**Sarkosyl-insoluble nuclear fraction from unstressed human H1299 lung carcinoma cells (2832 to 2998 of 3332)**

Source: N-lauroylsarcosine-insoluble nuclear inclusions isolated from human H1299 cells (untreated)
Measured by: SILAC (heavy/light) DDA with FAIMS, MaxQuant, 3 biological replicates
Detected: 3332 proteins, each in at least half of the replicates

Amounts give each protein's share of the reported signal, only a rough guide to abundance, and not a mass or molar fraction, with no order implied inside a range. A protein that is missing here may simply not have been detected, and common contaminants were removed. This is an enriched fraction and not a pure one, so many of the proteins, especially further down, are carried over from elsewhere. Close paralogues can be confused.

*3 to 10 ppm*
AAGAB [Q6PD74]: known location: cytoplasm and cytosol; AAMP [Q13685]: known location: cell membrane and cytoplasm; ABHD10 [Q9NUJ1]: known location: mitochondrion; ABRAXAS2 [Q15018]: known location: cytoplasm and nucleus; ACO1 [P21399]: known location: cytoplasm and cytosol; AFG2A [Q8NB90]: known location: cytoplasm and mitochondrion; AKIP1 [Q9NQ31]: known location: nucleus; ALDH5A1 [P51649]: known location: mitochondrion; ALDH7A1 [P49419]: known location: cytoplasm and cytosol; ANAPC5 [Q9UJX4]: known location: nucleus and cytoplasm; ANKRD28 [O15084]: known location: nucleus and nucleoplasm; AP5B1 [Q2VPB7]; APEX1 [P27695]: known location: nucleus and nucleolus; ARHGAP35 [Q9NRY4]: known location: cytoplasm and cytoskeleton; ARID2 [Q68CP9]: known location: nucleus; ASCC1 [Q8N9N2]: known location: nucleus; ATG2A [Q2TAZ0]: known location: preautophagosomal structure membrane and lipid droplet; ATG5 [Q9H1Y0]: known location: cytoplasm and preautophagosomal structure membrane.
ATG7 [O95352]: known location: cytoplasm and preautophagosomal structure; ATXN3 [P54252]: known location: nucleus and lysosome; AZIN1 [O14977]: known location: nucleus; BABAM1 [Q9NWV8]: known location: cytoplasm and nucleus; BBS7 [Q8IWZ6]: known location: cell projection and cilium membrane; BCKDHA [P12694]: known location: mitochondrion; BCL10 [O95999]: known location: cytoplasm and perinuclear region; BNC1 [Q01954]: known location: nucleus and cytoplasm; BRD1 [O95696]: known location: nucleus and chromosome; BTF3 [P20290]: known location: cytoplasm and nucleus; CA2 [P00918]: known location: cytoplasm and cell membrane; CDCA5 [Q96FF9]: known location: nucleus and chromosome; CDK5 [Q00535]: known location: cytoplasm and nucleus; CDK7 [P50613]: known location: nucleus and cytoplasm; CENPK [Q9BS16]: known location: nucleus and chromosome; CEP164 [Q9UPV0]: known location: cytoplasm and cytoskeleton; CFLAR [O15519]; CLEC11A [Q9Y240]: known location: cytoplasm and secreted.
CLIP1 [P30622]: known location: cytoplasm and cytoskeleton; CLP1 [Q92989]: known location: nucleus; COG6 [Q9Y2V7]: known location: Golgi; CUL2 [Q13617]: known location: nucleus; DCAKD [Q8WVC6]; DDI2 [Q5TDH0]: known location: cytoplasm and cytosol; DENND5B [Q6ZUT9]: known location: membrane; DOCK10 [Q96BY6]: known location: nucleus and cytoplasm; DPP8 [Q6V1X1]: known location: cytoplasm; DSN1 [Q9H410]: known location: nucleus and chromosome; ECSIT [Q9BQ95]: known location: cytoplasm and nucleus; EFR3B [Q9Y2G0]: known location: cell membrane and cytoplasm; ESS2 [Q96DF8]: known location: nucleus; FANCC [Q00597]: known location: nucleus and cytoplasm; FASTKD2 [Q9NYY8]: known location: mitochondrion; FECH [P22830]: known location: mitochondrion; FOXRED2 [Q8IWF2]: known location: endoplasmic reticulum; GEMIN4 [P57678]: known location: cytoplasm and nucleus.
GIGYF2 [Q6Y7W6]; GLT8D1 [Q68CQ7]: known location: membrane; GMPPB [Q9Y5P6]: known location: cytoplasm; GOLGB1 [Q14789]: known location: Golgi; GPR89B/GPR89A [P0CG08]: known location: Golgi; GRPEL2 [Q8TAA5]: known location: mitochondrion; GSDME [O60443]: known location: cell membrane and cytoplasm; HACD2 [Q6Y1H2]: known location: endoplasmic reticulum; HAGH [Q16775]: known location: mitochondrion and cytoplasm; HGH1 [Q9BTY7]; HOOK2 [Q96ED9]: known location: cytoplasm and cytoskeleton; HSD17B7 [P56937]: known location: endoplasmic reticulum; HSDL2 [Q6YN16]: known location: peroxisome and mitochondrion; IDE [P14735]: known location: cytoplasm and cytosol; IMPACT [Q9P2X3]: known location: cytoplasm; IQCB1 [Q15051]: known location: cytoplasm and cytoskeleton; IST1 [P53990]: known location: cytoplasmic vesicle and cytoplasm; KBTBD2 [Q8IY47].
KLC4 [Q9NSK0]: known location: cytoplasm and cytoskeleton; KLHL24 [Q6TFL4]: known location: perikaryon and cell projection; KYAT3 [Q6YP21]; LUZP1 [Q86V48]: known location: cytoplasm and cytoskeleton; MAGEF1 [Q9HAY2]; MALSU1 [Q96EH3]: known location: mitochondrion; MAP3K20 [Q9NYL2]: known location: cytoplasm and nucleus; MAPK14 [Q16539]: known location: cytoplasm and nucleus; MED16 [Q9Y2X0]: known location: nucleus; MEX3B/MEX3C/MEX3A/… [Q6ZN04]: known location: nucleus and cytoplasm; MOCS3 [O95396]: known location: cytoplasm and cytosol; MRM3 [Q9HC36]: known location: mitochondrion; MRPL58 [Q14197]: known location: mitochondrion; MRPS35 [P82673]: known location: mitochondrion; MSTO1 [Q9BUK6]: known location: mitochondrion and cytoplasm; MYDGF [Q969H8]: known location: secreted and endoplasmic reticulum; MYO1E [Q12965]: known location: cytoplasm and cytoskeleton; NCOA7 [Q8NI08]: known location: nucleus.
NCOR2 [Q9Y618]: known location: nucleus; NDUFS4 [O43181]: known location: mitochondrion; NEDD1 [Q8NHV4]: known location: cytoplasm and cytoskeleton; NEK4 [P51957]: known location: cell projection and cilium; NTMT1 [Q9BV86]: known location: nucleus; NXN [Q6DKJ4]: known location: cytoplasm and cytosol; OPTN [Q96CV9]: known location: cytoplasm and perinuclear region; OSBPL3 [Q9H4L5]: known location: endoplasmic reticulum and cytoplasm; PALS1 [Q8N3R9]: known location: Golgi and cell membrane; PEX2 [P28328]: known location: peroxisome; PINK1 [Q9BXM7]: known location: mitochondrion and cytoplasm; PLEKHH3 [Q7Z736]; POLR2G [P62487]: known location: nucleus; PPID [Q08752]: known location: cytoplasm and nucleus; PPME1 [Q9Y570]; PPP1R26 [Q5T8A7]: known location: nucleus and nucleolus; PPP6C [O00743]: known location: mitochondrion and cytoplasm; PREP [P48147]: known location: cytoplasm.
PRIMPOL [Q96LW4]: known location: nucleus and mitochondrion; PRXL2C [Q7RTV5]; PSPC1 [Q8WXF1]: known location: nucleus and nucleolus; PTER [Q96BW5]: known location: cytoplasm and cytosol; QNG1 [Q5T6V5]; RAP1GDS1 [P52306]: known location: cytoplasm and cytosol; RASA3 [Q14644]: known location: cell membrane; RBPJ [Q06330]: known location: nucleus and cytoplasm; RECQL5 [O94762]: known location: nucleus and nucleoplasm; RGL2 [O15211]; S100A13 [Q99584]: known location: cytoplasm and secreted; SAC3D1 [A6NKF1]: known location: cytoplasm and cytoskeleton; SEC13 [P55735]: known location: cytoplasmic vesicle and copii-coated vesicle membrane; SETD1A [O15047]: known location: nucleus and chromosome; SGO2 [Q562F6]: known location: nucleus and chromosome; SLC1A5 [Q15758]: known location: cell membrane and melanosome; SLC25A24 [Q6NUK1]: known location: mitochondrion; STARD7 [Q9NQZ5]: known location: mitochondrion.
STX17 [P56962]: known location: endoplasmic reticulum and smooth endoplasmic reticulum membrane; SUMF2 [Q8NBJ7]: known location: endoplasmic reticulum; SUV39H2 [Q9H5I1]: known location: nucleus and chromosome; TAF1/TAF1L [P21675]: known location: nucleus; TAF6 [P49848]: known location: nucleus; TAP1 [Q03518]: known location: endoplasmic reticulum; TAP2 [Q03519]: known location: endoplasmic reticulum; TDP2 [O95551]: known location: nucleus and pml body; TGM2 [P21980]: known location: cytoplasm and cytosol; THAP11 [Q96EK4]: known location: nucleus and cytoplasm; TM9SF4 [Q92544]: known location: membrane and Golgi; TMBIM6 [P55061]: known location: endoplasmic reticulum; TNS2 [Q63HR2]: known location: cell junction and focal adhesion; TRIM27 [P14373]: known location: nucleus and cytoplasm; TRIM4 [Q9C037]: known location: cytoplasm; TRMT6 [Q9UJA5]: known location: nucleus; TTF2 [Q9UNY4]: known location: cytoplasm and nucleus; TUBD1 [Q9UJT1]: known location: nucleus and cytoplasm.
TUBE1 [Q9UJT0]: known location: cytoplasm and cytoskeleton; TUBGCP5 [Q96RT8]: known location: cytoplasm and cytoskeleton; TWNK [Q96RR1]: known location: mitochondrion; UHMK1 [Q8TAS1]: known location: nucleus; UNC13B/UNC13A [O14795]: known location: cytoplasm and membrane; VPS4B [O75351]: known location: late endosome membrane; VRK2 [Q86Y07]: known location: cytoplasm and endoplasmic reticulum; WDR26 [Q9H7D7]: known location: cytoplasm and nucleus; WFS1 [O76024]: known location: endoplasmic reticulum and cytoplasmic vesicle; ZBTB41 [Q5SVQ8]: known location: nucleus; ZKSCAN1 [P17029]: known location: nucleus; ZNF317 [Q96PQ6]: known location: nucleus; ZNF492/ZNF98 [Q9P255]: known location: nucleus; ZNHIT1 [O43257]: known location: nucleus.

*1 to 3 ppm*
ASAP1 [Q9ULH1]: known location: cytoplasm and membrane; BAG5 [Q9UL15]; LARS2 [Q15031]: known location: mitochondrion; MAP4K5 [Q9Y4K4]: known location: cytoplasm; MSANTD4 [Q8NCY6]; PIAS4 [Q8N2W9]: known location: nucleus and pml body; PLK4 [O00444]: known location: cytoplasm and cytoskeleton; SMG7 [Q92540]: known location: cytoplasm and nucleus; TCEA1 [P23193]: known location: nucleus.